Bile acids in plasma of healthy rhesus monkeys at baseline before placebo inhalation

Healthy rhesus monkeys took part in a study testing inhaled statins, drugs that block HMG-CoA reductase in the mevalonate pathway, as a possible asthma therapy. This sample is blood plasma taken on day 0 of the placebo inhaler arm, before any dosing, and profiled for bile acids by targeted LC-MS/MS. Bile acids are made from cholesterol in the liver and conjugated to taurine or glycine. Gut bacteria convert them to secondary forms such as deoxycholic and lithocholic acid.

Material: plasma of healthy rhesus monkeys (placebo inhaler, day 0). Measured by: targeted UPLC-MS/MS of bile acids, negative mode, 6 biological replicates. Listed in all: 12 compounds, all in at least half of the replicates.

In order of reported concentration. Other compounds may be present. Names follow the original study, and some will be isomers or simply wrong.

1. Taurochenodeoxycholic acid
2. Chenodeoxycholic acid
3. Glycochenodeoxycholic acid
4. Taurocholic acid
5. Taurodeoxycholic acid
6. Glycolithocholic acid
7. Glycocholic acid
8. Glycodeoxycholic acid
9. Cholic acid
10. Glycohyodeoxycholic acid
11. Tauroursodeoxycholic acid
12. Ursodeoxycholic acid

Chenodeoxycholic acid and its taurine and glycine conjugates make up a large part of the profile, consistent with chenodeoxycholic acid being a major primary bile acid in primates. Ursodeoxycholic acid and its taurine conjugate are minor.